P81828 (Urinary protein 2) in Rattus norvegicus

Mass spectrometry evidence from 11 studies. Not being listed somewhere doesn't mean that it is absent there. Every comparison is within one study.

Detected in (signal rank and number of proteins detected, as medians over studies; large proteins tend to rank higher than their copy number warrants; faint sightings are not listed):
  urine  no. 36 of 1900 (1 study)
  blood plasma  no. 150 of 230 (1 study)
  primary hepatocytes  no. 880 of 2200 (1 study)
  kidney  no. 1700 of 5300 (2 studies, 1700 to 1800)
  liver  no. 1400 of 3000 (6 studies, 580 to 2500)

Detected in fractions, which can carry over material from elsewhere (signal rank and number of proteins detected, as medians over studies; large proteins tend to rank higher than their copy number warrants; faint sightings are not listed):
  primary hepatocytes, culture medium  no. 41 of 720 (1 study)
  liver, microsomes  no. 140 of 5400 (1 study)
  urine, extracellular vesicles  no. 52 of 410 (1 study)

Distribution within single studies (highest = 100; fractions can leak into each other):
  liver 100, kidney 10

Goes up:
  pregnancy (day 18 of gestation) vs non-pregnant [liver of adult female Wistar rats]: 1.9-fold (n=7)

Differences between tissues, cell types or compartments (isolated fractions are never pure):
  brain vs liver [Rattus norvegicus]: quantified only in liver (n=3)
  kidney vs liver [Rattus norvegicus]: 3.8-fold lower (n=3)
  liver vs brain [Rattus norvegicus]: quantified only in liver (n=8, technical repeats)
  testis vs liver [Rattus norvegicus]: quantified only in liver (n=3)